**Pyruvate, phosphate dikinase 1, chloroplastic (PPDK1), Oryza sativa [Q6AVA8]**

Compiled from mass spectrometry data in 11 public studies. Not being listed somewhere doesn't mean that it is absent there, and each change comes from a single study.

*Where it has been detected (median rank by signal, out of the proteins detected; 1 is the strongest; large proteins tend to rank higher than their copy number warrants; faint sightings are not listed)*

  seed; #20 of 6000 (1 study)
  leaf; #250 of 4500 (8 studies, middle half 100 to 410)
  seedling; #260 of 4200 (1 study)
  shoot (Oryza sativa with Rhizoctonia solani); #360 of 4300 (1 study)
  shoot; #360 of 4300 (1 study)
  leaf (Oryza sativa with Magnaporthe oryzae); #340 of 2300 (1 study)
  leaf (Oryza sativa with Schizotetranychus oryzae); #230 of 510 (1 study)

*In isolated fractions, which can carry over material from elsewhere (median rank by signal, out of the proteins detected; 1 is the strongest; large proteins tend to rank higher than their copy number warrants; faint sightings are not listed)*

  mature grain, starch granules; #20 of 1200 (1 study)
  shoot, extracellular vesicles (Oryza sativa with Rhizoctonia solani); #870 of 3300 (1 study)
  shoot, extracellular vesicles; #1100 of 3900 (1 study)

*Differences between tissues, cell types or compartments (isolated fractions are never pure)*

  Oryza sativa | seed vs leaf | 33-fold higher (n=3)